## Zymomonas mobilis pdxJ (Pyridoxine 5'-phosphate synthase) [Q5NLS8]

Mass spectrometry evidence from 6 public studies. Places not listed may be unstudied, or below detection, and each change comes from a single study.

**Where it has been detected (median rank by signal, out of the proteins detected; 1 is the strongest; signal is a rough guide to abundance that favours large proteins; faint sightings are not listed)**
cultured cells [rank 310 of 1500 (6 studies, 280 to 530)]

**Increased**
extracellular fraction (culture supernatant) of Zymomonas mobilis ZM4 expressing Caulobacter crescentus glycosyl hydrolase GH3; cellobiose-adapted growth vs glucose growth: 1.6x (n=3)
extracellular fraction (culture supernatant) of Zymomonas mobilis ZM4 expressing Caulobacter crescentus glycosyl hydrolase GH3; sucrose-adapted growth vs glucose growth: 1.8x (n=3)
Zymomonas mobilis ZM4 cultures grown anaerobically; 25% hydrolysate vs minimal medium: 1.6x (n=3)